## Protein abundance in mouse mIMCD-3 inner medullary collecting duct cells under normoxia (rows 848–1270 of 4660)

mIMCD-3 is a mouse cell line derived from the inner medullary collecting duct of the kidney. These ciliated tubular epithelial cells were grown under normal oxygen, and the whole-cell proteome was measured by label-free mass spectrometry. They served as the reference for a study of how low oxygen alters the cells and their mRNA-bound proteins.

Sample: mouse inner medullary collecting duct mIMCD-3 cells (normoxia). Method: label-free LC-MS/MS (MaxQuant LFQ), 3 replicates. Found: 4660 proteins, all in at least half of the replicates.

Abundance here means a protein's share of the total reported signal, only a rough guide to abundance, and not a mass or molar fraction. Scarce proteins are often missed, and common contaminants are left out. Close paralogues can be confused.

| gene name | name | abundance (ppm) |
| --- | --- | --- |
| Cdc37 | Hsp90 co-chaperone Cdc37 | 230 |
| Magoh/Magohb | Protein mago nashi homolog | 230 |
| Wdr43 | WD repeat-containing protein 43 | 230 |
| Nsf | Vesicle-fusing ATPase | 230 |
| Mat2a | S-adenosylmethionine synthase isoform type-2 | 230 |
| Farsa | Phenylalanine--tRNA ligase alpha subunit | 230 |
| Acad9 | Complex I assembly factor ACAD9, mitochondrial | 230 |
| Cycs | Cytochrome c, somatic | 230 |
| Nploc4 | Nuclear protein localization protein 4 homolog | 230 |
| Erlin2 | Erlin-2 | 230 |
| Glod4 | Glyoxalase domain-containing protein 4 | 230 |
| Bop1 | Ribosome biogenesis protein BOP1 | 230 |
| Tcea1 | Transcription elongation factor A protein 1 | 230 |
| Timm13 | Mitochondrial import inner membrane translocase subunit Tim13 | 230 |
| H2bc4/H2bc9 | Histone H2B type 1-C/E/G | 230 |
| Macroh2a2 | Core histone macro-H2A.2 | 230 |
| Ccar2 | Cell cycle and apoptosis regulator protein 2 | 230 |
| Eea1 | Early endosome antigen 1 | 230 |
| Vdac3 | Non-selective voltage-gated ion channel VDAC3 | 220 |
| Rab6a/Rab6b | Ras-related protein Rab-6A | 220 |
| Vapa | Vesicle-associated membrane protein-associated protein A | 220 |
| Fkbp3 | Peptidyl-prolyl cis-trans isomerase FKBP3 | 220 |
| Prps1 | Ribose-phosphate pyrophosphokinase 1 | 220 |
| Cnn2 | Calponin-2 | 220 |
| Ncapd2 | Condensin complex subunit 1 | 220 |
| Capza2 | F-actin-capping protein subunit alpha-2 | 220 |
| Prpf3 | U4/U6 small nuclear ribonucleoprotein Prp3 | 220 |
| Plod3 | Multifunctional procollagen lysine hydroxylase and glycosyltransferase LH3 | 220 |
| Niban1 | Protein Niban 1 | 220 |
| Ddx18 | ATP-dependent RNA helicase DDX18 | 220 |
| Me2 | NAD-dependent malic enzyme, mitochondrial | 220 |
| Psmb4 | Proteasome subunit beta type-4 | 220 |
| Ik | Protein Red | 220 |
| Mthfd2 | Bifunctional methylenetetrahydrofolate dehydrogenase/cyclohydrolase, mitochondrial | 220 |
| Cpsf3 | Cleavage and polyadenylation specificity factor subunit 3 | 220 |
| Tuba1a/Tuba3a | Tubulin alpha-1A chain | 220 |
| Ide | Insulin-degrading enzyme | 220 |
| Cherp | Calcium homeostasis endoplasmic reticulum protein | 220 |
| Cox5b | Cytochrome c oxidase subunit 5B, mitochondrial | 220 |
| Agps | Alkyldihydroxyacetonephosphate synthase, peroxisomal | 220 |
| Ppp1cb | Serine/threonine-protein phosphatase PP1-beta catalytic subunit | 220 |
| Cpox | Oxygen-dependent coproporphyrinogen-III oxidase, mitochondrial | 220 |
| Dnm1l | Dynamin-1-like protein | 220 |
| Nup205 | Nucleoporin 205 | 210 |
| Ube2v1 | Ubiquitin-conjugating enzyme E2 variant 1 | 210 |
| Pxn | Paxillin | 210 |
| Rpl39 | Large ribosomal subunit protein eL39 | 210 |
| Idh3b | Isocitrate dehydrogenase | 210 |
| Eif3k | Eukaryotic translation initiation factor 3 subunit K | 210 |
| Dnaja2 | DnaJ homolog subfamily A member 2 | 210 |
| Scfd1 | Sec1 family domain-containing protein 1 | 210 |
| Chtop | Chromatin target of PRMT1 protein | 210 |
| Clta | Clathrin light chain A | 210 |
| Eif1ax | Eukaryotic translation initiation factor 1A, X-chromosomal | 210 |
| Hk2 | Hexokinase-2 | 210 |
| Mrpl12 | Large ribosomal subunit protein bL12m | 210 |
| Cyc1 | Cytochrome c1, heme protein, mitochondrial | 210 |
| Phf5a | PHD finger-like domain-containing protein 5A | 210 |
| Etfdh | Electron transfer flavoprotein-ubiquinone oxidoreductase, mitochondrial | 210 |
| Tsn | Translin | 210 |
| Adnp | Activity-dependent neuroprotector homeobox protein | 210 |
| Dsg2 | Desmoglein-2 | 210 |
| Rae1 | mRNA export factor | 210 |
| Dut | Deoxyuridine 5'-triphosphate nucleotidohydrolase | 210 |
| Cstf2 | Cleavage stimulation factor subunit 2 | 210 |
| Srp68 | Signal recognition particle subunit SRP68 | 210 |
| Yars1 | Tyrosine--tRNA ligase, cytoplasmic | 210 |
| Clic4 | Chloride intracellular channel protein 4 | 210 |
| Ctsz | Cathepsin Z | 210 |
| Gsto1 | Glutathione S-transferase omega-1 | 210 |
| Naxe | NAD(P)H-hydrate epimerase | 210 |
| Acaca | Acetyl-CoA carboxylase 1 | 210 |
| Sf3b5 | Splicing factor 3B subunit 5 | 210 |
| Uhrf1 | E3 ubiquitin-protein ligase UHRF1 | 210 |
| Eif2s3x | Eukaryotic translation initiation factor 2 subunit 3, X-linked | 210 |
| Llgl2 | LLGL scribble cell polarity complex component 2 | 210 |
| Rab5c | Ras-related protein Rab-5C | 210 |
| Uqcrq | Cytochrome b-c1 complex subunit 8 | 210 |
| Fkbp2 | Peptidyl-prolyl cis-trans isomerase FKBP2 | 210 |
| Marcksl1 | MARCKS-related protein | 200 |
| Bud31 | Protein BUD31 homolog | 200 |
| Usp7 | Ubiquitin carboxyl-terminal hydrolase 7 | 200 |
| Naca | Nascent polypeptide-associated complex subunit alpha, muscle-specific form | 200 |
| Psmb5 | Proteasome subunit beta type-5 | 200 |
| Hmgn1 | Non-histone chromosomal protein HMG-14 | 200 |
| Nnt | NAD(P) transhydrogenase, mitochondrial | 200 |
| Lbr | Delta(14)-sterol reductase LBR | 200 |
| Tfrc | Transferrin receptor protein 1 | 200 |
| Eloc | Elongin-C | 200 |
| Sec22b | Vesicle-trafficking protein SEC22b | 200 |
| Capg | Macrophage-capping protein | 200 |
| Rpa1 | Replication protein A 70 kDa DNA-binding subunit | 200 |
| Phip | PH-interacting protein | 200 |
| Znf326 | DBIRD complex subunit ZNF326 | 200 |
| Wdr5 | WD repeat-containing protein 5 | 200 |
| Psmd5 | 26S proteasome non-ATPase regulatory subunit 5 | 200 |
| Rfc4 | Replication factor C subunit 4 | 200 |
| RTRAF | RNA transcription, translation and transport factor protein | 200 |
| Echs1 | Enoyl-CoA hydratase, mitochondrial | 200 |
| Cpsf1 | Cleavage and polyadenylation specificity factor subunit 1 | 200 |
| Bcam | Basal cell adhesion molecule | 200 |
| Ndufa8 | NADH dehydrogenase [ubiquinone] 1 alpha subcomplex subunit 8 | 200 |
| Suclg2 | Succinate--CoA ligase [GDP-forming] subunit beta, mitochondrial | 200 |
| Sfxn1 | Sideroflexin-1 | 200 |
| Lamb1 | Laminin subunit beta-1 | 200 |
| Psmd12 | 26S proteasome non-ATPase regulatory subunit 12 | 200 |
| Dhfr | Dihydrofolate reductase | 200 |
| Nfxl1 | Nuclear transcription factor, X-box binding-like 1 | 200 |
| Arf1 | ADP-ribosylation factor 1 | 200 |
| Aldh9a1 | 4-trimethylaminobutyraldehyde dehydrogenase | 200 |
| Nudt5 | ADP-sugar pyrophosphatase | 190 |
| Rfc2 | Replication factor C subunit 2 | 190 |
| Ubr4 | E3 ubiquitin-protein ligase UBR4 | 190 |
| Impa1 | Inositol monophosphatase 1 | 190 |
| Clip1 | CAP-Gly domain-containing linker protein 1 | 190 |
| Atp5f1d | ATP synthase F(1) complex subunit delta, mitochondrial | 190 |
| Igf2bp2 | Insulin-like growth factor 2 mRNA-binding protein 2 | 190 |
| Csnk2a2 | Casein kinase II subunit alpha' | 190 |
| Rbm15 | RNA-binding protein 15 | 190 |
| Tomm70 | Mitochondrial import receptor subunit TOM70 | 190 |
| Bcas2 | Pre-mRNA-splicing factor SPF27 | 190 |
| Rfc3 | Replication factor C subunit 3 | 190 |
| Kpna4 | Importin subunit alpha-3 | 190 |
| Sec13 | Protein SEC13 homolog | 190 |
| Tecr | Very-long-chain enoyl-CoA reductase | 190 |
| Ttn | Titin | 190 |
| Clint1 | Clathrin interactor 1 | 190 |
| Hars1 | Histidine--tRNA ligase, cytoplasmic | 190 |
| Dpp3 | Dipeptidyl peptidase 3 | 190 |
| Nucb1 | Nucleobindin-1 | 190 |
| Tmod3 | Tropomodulin-3 | 190 |
| Hnrnph2 | Heterogeneous nuclear ribonucleoprotein H2 | 190 |
| Flii | Protein flightless-1 homolog | 190 |
| Vamp8 | Vesicle-associated membrane protein 8 | 190 |
| Msh2 | DNA mismatch repair protein Msh2 | 190 |
| Ddost | Dolichyl-diphosphooligosaccharide--protein glycosyltransferase 48 kDa subunit | 190 |
| Shmt1 | Serine hydroxymethyltransferase, cytosolic | 190 |
| Akr1a1 | Aldo-keto reductase family 1 member A1 | 190 |
| Rpl38 | Large ribosomal subunit protein eL38 | 190 |
| Ahctf1 | Protein ELYS | 190 |
| Lima1 | LIM domain and actin-binding protein 1 | 190 |
| Ewsr1 | RNA-binding protein EWS | 190 |
| Scpep1 | Retinoid-inducible serine carboxypeptidase | 190 |
| Pgam5 | Serine/threonine-protein phosphatase PGAM5, mitochondrial | 190 |
| Smu1 | WD40 repeat-containing protein SMU1 | 190 |
| Snrpc | U1 small nuclear ribonucleoprotein C | 190 |
| Zc3h18 | Zinc finger CCCH domain-containing protein 18 | 190 |
| Naa50 | N-alpha-acetyltransferase 50 | 190 |
| Timm8a1 | Mitochondrial import inner membrane translocase subunit Tim8 A | 190 |
| Epb41l3 | Band 4.1-like protein 3 | 190 |
| Nme1 | Nucleoside diphosphate kinase A | 190 |
| Eci1 | Enoyl-CoA delta isomerase 1, mitochondrial | 190 |
| Gstm1 | Glutathione S-transferase Mu 1 | 180 |
| Exosc10 | Exosome complex component 10 | 180 |
| Cxadr | Coxsackievirus and adenovirus receptor homolog | 180 |
| Hsd17b10 | 3-hydroxyacyl-CoA dehydrogenase type-2 | 180 |
| Cfl2 | Cofilin-2 | 180 |
| Cops2 | COP9 signalosome complex subunit 2 | 180 |
| Cstf1 | Cleavage stimulation factor subunit 1 | 180 |
| Pafah1b1 | Platelet-activating factor acetylhydrolase IB subunit beta | 180 |
| Ahsa1 | Activator of 90 kDa heat shock protein ATPase homolog 1 | 180 |
| Cope | Coatomer subunit epsilon | 180 |
| Acaa2 | 3-ketoacyl-CoA thiolase, mitochondrial | 180 |
| Psmb3 | Proteasome subunit beta type-3 | 180 |
| Gemin5 | Gem-associated protein 5 | 180 |
| Gatd3 | Glutamine amidotransferase-like class 1 domain-containing protein 3, mitochondrial | 180 |
| Tbl3 | Transducin beta-like protein 3 | 180 |
| Akap8 | A-kinase anchor protein 8 | 180 |
| Uqcrb | Cytochrome b-c1 complex subunit 7 | 180 |
| Usp9x | Ubiquitin carboxyl-terminal hydrolase 9X | 180 |
| Taf15 | TAF15 RNA polymerase II, TATA box binding protein (TBP)-associated factor | 180 |
| Mvp | Major vault protein | 180 |
| Ftsj3 | pre-rRNA 2'-O-ribose RNA methyltransferase FTSJ3 | 180 |
| Galk1 | Galactokinase | 180 |
| Mydgf | Myeloid-derived growth factor | 180 |
| Prpf40a | Pre-mRNA-processing factor 40 homolog A | 180 |
| Glg1 | Golgi apparatus protein 1 | 180 |
| Blmh | Bleomycin hydrolase | 180 |
| Luc7l3 | Luc7-like protein 3 | 180 |
| Sdhb | Succinate dehydrogenase [ubiquinone] iron-sulfur subunit, mitochondrial | 180 |
| Myo18a | Unconventional myosin-XVIIIa | 180 |
| Pygb | Glycogen phosphorylase, brain form | 180 |
| Tmed10 | Transmembrane emp24 domain-containing protein 10 | 180 |
| Dpy30 | Protein dpy-30 homolog | 180 |
| Aimp2 | Aminoacyl tRNA synthase complex-interacting multifunctional protein 2 | 180 |
| Ivd | Isovaleryl-CoA dehydrogenase, mitochondrial | 180 |
| Msh6 | DNA mismatch repair protein Msh6 | 180 |
| Pogz | Pogo transposable element with ZNF domain | 170 |
| Pnpt1 | Polyribonucleotide nucleotidyltransferase 1, mitochondrial | 170 |
| Tes | Testin | 170 |
| Abcc4 | ATP-binding cassette sub-family C member 4 | 170 |
| Pawr | PRKC apoptosis WT1 regulator protein | 170 |
| Mtap | S-methyl-5'-thioadenosine phosphorylase | 170 |
| Utp20 | Small subunit processome component 20 homolog | 170 |
| Atp6v1b2 | V-type proton ATPase subunit B, brain isoform | 170 |
| Anln | Anillin | 170 |
| Anp32b | Acidic leucine-rich nuclear phosphoprotein 32 family member B | 170 |
| Adk | Adenosine kinase | 170 |
| Twf1 | Twinfilin-1 | 170 |
| Ola1 | Obg-like ATPase 1 | 170 |
| Timm44 | Mitochondrial import inner membrane translocase subunit TIM44 | 170 |
| Rdx | Radixin | 170 |
| Cisd1 | CDGSH iron-sulfur domain-containing protein 1 | 170 |
| Rab2a | Ras-related protein Rab-2A | 170 |
| Rrp12 | RRP12-like protein | 170 |
| Nvl | Nuclear valosin-containing protein-like | 170 |
| Ddx27 | Probable ATP-dependent RNA helicase DDX27 | 170 |
| Snx2 | Sorting nexin-2 | 170 |
| Srsf2 | Serine/arginine-rich splicing factor 2 | 170 |
| Prrc2a | Protein PRRC2A | 170 |
| Arpc3 | Actin-related protein 2/3 complex subunit 3 | 170 |
| Arf5 | ADP-ribosylation factor 5 | 170 |
| Acp1 | Low molecular weight phosphotyrosine protein phosphatase | 170 |
| Hspa1b/Hspa1a | Heat shock 70 kDa protein 1B | 170 |
| Cpsf7 | Cleavage and polyadenylation specificity factor subunit 7 | 170 |
| U2surp | U2 snRNP-associated SURP motif-containing protein | 170 |
| Itga2 | Integrin alpha-2 | 170 |
| Vrk1 | Serine/threonine-protein kinase VRK1 | 170 |
| Tns1 | Tensin-1 | 170 |
| Psmd9 | 26S proteasome non-ATPase regulatory subunit 9 | 170 |
| Dnpep | Aspartyl aminopeptidase | 170 |
| Ranbp3 | Ran-binding protein 3 | 170 |
| Dbnl | Drebrin-like protein | 170 |
| Incenp | Inner centromere protein | 160 |
| Gatad2b | Transcriptional repressor p66-beta | 160 |
| Fam98b | Protein FAM98B | 160 |
| Mtatp8 | ATP synthase F(0) complex subunit 8 | 160 |
| Acat2 | Acetyl-CoA acetyltransferase, cytosolic | 160 |
| Ahcyl1 | S-adenosylhomocysteine hydrolase-like protein 1 | 160 |
| Cars1 | Cysteine--tRNA ligase, cytoplasmic | 160 |
| Aprt | Adenine phosphoribosyltransferase | 160 |
| Aldh3a2 | Aldehyde dehydrogenase family 3 member A2 | 160 |
| Tfam | Transcription factor A, mitochondrial | 160 |
| Rbm22 | Pre-mRNA-splicing factor RBM22 | 160 |
| Tpd52 | Tumor protein D52 | 160 |
| Sgta | Small glutamine-rich tetratricopeptide repeat-containing protein alpha | 160 |
| Ddx3y | ATP-dependent RNA helicase DDX3Y | 160 |
| Gfus | GDP-L-fucose synthase | 160 |
| Dnajc10 | DnaJ homolog subfamily C member 10 | 160 |
| Ndufa4 | Cytochrome c oxidase subunit NDUFA4 | 160 |
| Hnrnpul1 | Heterogeneous nuclear ribonucleoprotein U-like protein 1 | 160 |
| Etf1 | Eukaryotic peptide chain release factor subunit 1 | 160 |
| Psmb2 | Proteasome subunit beta type-2 | 160 |
| Slain2 | SLAIN motif-containing protein 2 | 160 |
| Pabpc4 | Polyadenylate-binding protein | 160 |
| Cndp2 | Cytosolic non-specific dipeptidase | 160 |
| Plcb3 | 1-phosphatidylinositol 4,5-bisphosphate phosphodiesterase beta-3 | 160 |
| Atp5pf | ATP synthase peripheral stalk subunit F6, mitochondrial | 160 |
| Nup107 | Nuclear pore complex protein Nup107 | 160 |
| Rfc5 | Replication factor C subunit 5 | 160 |
| Ilk | Scaffold protein ILK | 160 |
| Psme2 | Proteasome activator complex subunit 2 | 160 |
| Larp1 | La-related protein 1 | 160 |
| Raver1 | Ribonucleoprotein PTB-binding 1 | 160 |
| Grwd1 | Glutamate-rich WD repeat-containing protein 1 | 160 |
| Faf2 | FAS-associated factor 2 | 160 |
| Mfap1b/Mfap1a | Microfibrillar-associated protein 1B | 160 |
| Sec62 | Translocation protein SEC62 | 160 |
| Nsd2 | Histone-lysine N-methyltransferase NSD2 | 160 |
| Manf | Mesencephalic astrocyte-derived neurotrophic factor | 160 |
| Mtarc2 | Mitochondrial amidoxime reducing component 2 | 160 |
| Scrib | Protein scribble homolog | 160 |
| Uba6 | Ubiquitin-like modifier-activating enzyme 6 | 160 |
| Cops3 | COP9 signalosome complex subunit 3 | 150 |
| Top2b | DNA topoisomerase 2-beta | 150 |
| Prkci | Protein kinase C iota type | 150 |
| Vps29 | Vacuolar protein sorting-associated protein 29 | 150 |
| Rpf2 | Ribosome production factor 2 homolog | 150 |
| Cd2ap | CD2-associated protein | 150 |
| Lgals3 | Galectin-3 | 150 |
| Capns1 | Calpain small subunit 1 | 150 |
| Txndc12 | Thioredoxin domain-containing protein 12 | 150 |
| Timm9 | Mitochondrial import inner membrane translocase subunit Tim9 | 150 |
| Kif20a | Kinesin-like protein KIF20A | 150 |
| Gps1 | COP9 signalosome complex subunit 1 | 150 |
| Asah1 | Acid ceramidase | 150 |
| Rif1 | Telomere-associated protein RIF1 | 150 |
| Ddah1 | N(G),N(G)-dimethylarginine dimethylaminohydrolase 1 | 150 |
| Trrap | Transformation/transcription domain-associated protein | 150 |
| Zw10 | Centromere/kinetochore protein zw10 homolog | 150 |
| Prpf31 | U4/U6 small nuclear ribonucleoprotein Prp31 | 150 |
| Ncapg | Non-SMC condensin I complex, subunit G | 150 |
| Tuba4a | Tubulin alpha-4A chain | 150 |
| Eif4e | Eukaryotic translation initiation factor 4E | 150 |
| Arpc4 | Actin-related protein 2/3 complex subunit 4 | 150 |
| Tars2 | Threonine--tRNA ligase, mitochondrial | 150 |
| Specc1l | Cytospin-A | 150 |
| Pdcd6 | Programmed cell death protein 6 | 150 |
| Ap3b1 | AP-3 complex subunit beta-1 | 150 |
| Idh3g | Isocitrate dehydrogenase [NAD] subunit gamma 1, mitochondrial | 150 |
| Rrs1 | Ribosome biogenesis regulatory protein homolog | 150 |
| Bag6 | Large proline-rich protein BAG6 | 150 |
| Psmb7 | Proteasome subunit beta type-7 | 150 |
| Rab11fip5 | Rab11 family-interacting protein 5 | 150 |
| Ctsb | Cathepsin B | 150 |
| Dhx36 | ATP-dependent DNA/RNA helicase DHX36 | 150 |
| Ubap2 | Ubiquitin-associated protein 2 | 150 |
| Ethe1 | Persulfide dioxygenase ETHE1, mitochondrial | 150 |
| Sbds | Ribosome maturation protein SBDS | 150 |
| Bag2 | BAG family molecular chaperone regulator 2 | 150 |
| Zcchc8 | Zinc finger CCHC domain-containing protein 8 | 150 |
| Ncaph | Condensin complex subunit 2 | 150 |
| Suz12 | Polycomb protein Suz12 | 150 |
| Ero1a | ERO1-like protein alpha | 150 |
| Bpnt1 | 3'(2'),5'-bisphosphate nucleotidase 1 | 150 |
| Anxa7 | Annexin A7 | 150 |
| Cyb5b | Cytochrome b5 type B | 150 |
| Srsf11 | Serine and arginine-rich splicing factor 11 | 150 |
| Ndufs6 | NADH dehydrogenase [ubiquinone] iron-sulfur protein 6, mitochondrial | 140 |
| Wdr3 | WD repeat-containing protein 3 | 140 |
| Pym1 | Partner of Y14 and mago | 140 |
| Sltm | SAFB-like transcription modulator | 140 |
| Cbr1 | Carbonyl reductase [NADPH] 1 | 140 |
| Trip6 | Thyroid receptor-interacting protein 6 | 140 |
| Glyr1 | Cytokine-like nuclear factor N-PAC | 140 |
| Mbnl1 | Muscleblind like splicing regulator 1 | 140 |
| Snx6 | Sorting nexin-6 | 140 |
| Sucla2 | Succinate--CoA ligase [ADP-forming] subunit beta, mitochondrial | 140 |
| Myh14 | Myosin-14 | 140 |
| Cdc42bpb | Serine/threonine-protein kinase MRCK beta | 140 |
| Srsf9 | Serine/arginine-rich splicing factor 9 | 140 |
| Nup160 | Nuclear pore complex protein Nup160 | 140 |
| Iqgap3 | IQ motif containing GTPase activating protein 3 | 140 |
| Napa | Alpha-soluble NSF attachment protein | 140 |
| Dync1li1 | Cytoplasmic dynein 1 light intermediate chain 1 | 140 |
| Opa1 | Dynamin-like GTPase OPA1, mitochondrial | 140 |
| Kifc1 | Kinesin-like protein KIFC1 | 140 |
| Cnpy4 | Protein canopy homolog 4 | 140 |
| Hic2 | Hypermethylated in cancer 2 protein | 140 |
| Dnajc2 | DnaJ homolog subfamily C member 2 | 140 |
| Sun1 | SUN domain-containing protein 1 | 140 |
| Mta1 | Metastasis associated 1 | 140 |
| Psph | Phosphoserine phosphatase | 140 |
| Pes1 | Pescadillo homolog | 140 |
| Ube2i | SUMO-conjugating enzyme UBC9 | 140 |
| Huwe1 | E3 ubiquitin-protein ligase HUWE1 | 140 |
| Abcd3 | ATP-binding cassette sub-family D member 3 | 140 |
| Decr1 | 2,4-dienoyl-CoA reductase [(3E)-enoyl-CoA-producing], mitochondrial | 140 |
| Lig3 | DNA ligase 3 | 140 |
| Ano6 | Anoctamin-6 | 140 |
| Slirp | SRA stem-loop-interacting RNA-binding protein, mitochondrial | 140 |
| Ythdf3 | YTH domain-containing family protein 3 | 140 |
| Ddx19a | ATP-dependent RNA helicase DDX19A | 140 |
| Cavin1 | Caveolae-associated protein 1 | 140 |
| Ctbp2 | C-terminal-binding protein 2 | 140 |
| Cnot1 | CCR4-NOT transcription complex subunit 1 | 140 |
| Sumo2 | Small ubiquitin-related modifier 2 | 140 |
| Uchl5 | Ubiquitin carboxyl-terminal hydrolase isozyme L5 | 140 |
| Ints3 | Integrator complex subunit 3 | 140 |
| Dap3 | Small ribosomal subunit protein mS29 | 140 |
| Snrpe | Small nuclear ribonucleoprotein E | 140 |
| Prp4k | Serine/threonine-protein kinase PRP4 homolog | 140 |
| Mccc1 | Methylcrotonoyl-CoA carboxylase subunit alpha, mitochondrial | 140 |
| Zc3hav1 | Zinc finger CCCH-type antiviral protein 1 | 140 |
| Papss1 | Bifunctional 3'-phosphoadenosine 5'-phosphosulfate synthase 1 | 140 |
| Xab2 | Pre-mRNA-splicing factor SYF1 | 140 |
| Arhgap1 | Rho GTPase-activating protein 1 | 140 |
| Ctnnbl1 | Beta-catenin-like protein 1 | 140 |
| Vapb | Vesicle-associated membrane protein-associated protein B | 140 |
| Wdr77 | Methylosome protein WDR77 | 140 |
| Atp2b1 | Plasma membrane calcium-transporting ATPase 1 | 140 |
| Gcat | 2-amino-3-ketobutyrate coenzyme A ligase, mitochondrial | 140 |
| Acaa1a/Acaa1b | 3-ketoacyl-CoA thiolase A, peroxisomal | 140 |
| Sugt1 | Protein SGT1 homolog | 140 |
| Stx7 | Syntaxin-7 | 140 |
| Erp44 | Endoplasmic reticulum resident protein 44 | 140 |
| Sod2 | Superoxide dismutase [Mn], mitochondrial | 140 |
| Uba3 | NEDD8-activating enzyme E1 catalytic subunit | 140 |
| Fv4 | Retrovirus-related Env polyprotein from Fv-4 locus | 140 |
| Ubqln1 | Ubiquilin-1 | 130 |
| Gaa | Lysosomal alpha-glucosidase | 130 |
| Trip12 | E3 ubiquitin-protein ligase TRIP12 | 130 |
| Rfc1 | Replication factor C subunit 1 | 130 |
| Csrp2 | Cysteine and glycine-rich protein 2 | 130 |
| Rab10 | Ras-related protein Rab-10 | 130 |
| Gtpbp1 | GTP-binding protein 1 | 130 |
| Ncoa5 | Nuclear receptor coactivator 5 | 130 |
| Zc3h14 | Zinc finger CCCH domain-containing protein 14 | 130 |
| Ddx20 | Probable ATP-dependent RNA helicase DDX20 | 130 |
| Cers2 | Ceramide synthase 2 | 130 |
| Ect2 | Protein ECT2 | 130 |
| Mprip | Myosin phosphatase Rho-interacting protein | 130 |
| Slk | STE20-like serine/threonine-protein kinase | 130 |
| Fkbp10 | Peptidyl-prolyl cis-trans isomerase FKBP10 | 130 |
| Tbca | Tubulin-specific chaperone A | 130 |
| Cwc15 | Spliceosome-associated protein CWC15 homolog | 130 |
| Elavl1 | ELAV-like protein 1 | 130 |
| Sap18 | Histone deacetylase complex subunit SAP18 | 130 |
| Cdk2 | Cyclin-dependent kinase 2 | 130 |
| Nisch | Nischarin | 130 |
| Ap1b1 | AP-1 complex subunit beta-1 | 130 |
| S100a6 | Protein S100-A6 | 130 |
| Pycr3 | Pyrroline-5-carboxylate reductase 3 | 130 |
| Jpt1 | Jupiter microtubule associated homolog 1 | 130 |
| Cltb | Clathrin light chain B | 130 |
| Oga | Protein O-GlcNAcase | 130 |
| Tpp1 | Tripeptidyl-peptidase 1 | 130 |
| Gdi1 | Rab GDP dissociation inhibitor alpha | 130 |
| Mtx1 | Metaxin-1 | 130 |
| Kgd4 | Alpha-ketoglutarate dehydrogenase component 4 | 130 |
| Mtch2 | Mitochondrial carrier homolog 2 | 130 |
| Scin | Scinderin | 130 |
| Rbm28 | RNA-binding protein 28 | 130 |
| Fkbp1a | Peptidyl-prolyl cis-trans isomerase FKBP1A | 130 |
| Larp4 | La-related protein 4 | 130 |
| Cpd | Carboxypeptidase D | 130 |
| Gns | N-acetylglucosamine-6-sulfatase | 130 |
| Rnf2 | E3 ubiquitin-protein ligase RING2 | 130 |
| Znrd2 | Protein ZNRD2 | 130 |
| Fmr1 | Fragile X messenger ribonucleoprotein 1 | 130 |
| Rbm17 | Splicing factor 45 | 130 |
| Mat2b | Methionine adenosyltransferase 2 subunit beta | 130 |
| Klc2 | Kinesin light chain 2 | 130 |
| Tgm2 | Protein-glutamine gamma-glutamyltransferase 2 | 130 |
| Plin3 | Perilipin-3 | 130 |
| Hspa14 | Heat shock 70 kDa protein 14 | 130 |
| Atp5f1e | ATP synthase F(1) complex subunit epsilon, mitochondrial | 130 |
| Afg2a | ATPase family gene 2 protein homolog A | 130 |
| Sdf2l1 | Stromal cell-derived factor 2-like protein 1 | 130 |
| Mrpl15 | Large ribosomal subunit protein uL15m | 130 |
| Nfkb2 | Nuclear factor NF-kappa-B p100 subunit | 130 |
| Zranb2 | Zinc finger Ran-binding domain-containing protein 2 | 130 |
| Atp1b1 | Sodium/potassium-transporting ATPase subunit beta-1 | 130 |